CG4389 Enoyl-CoA hydratase, Drosophila melanogaster

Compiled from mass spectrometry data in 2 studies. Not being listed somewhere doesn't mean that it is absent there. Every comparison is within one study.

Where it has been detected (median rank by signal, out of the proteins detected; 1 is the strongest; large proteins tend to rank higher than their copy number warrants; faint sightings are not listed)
whole body	rank 160 of 3100 (1 study)
female reproductive tract	rank 120 of 1700 (1 study)
male accessory gland	rank 220 of 1500 (1 study)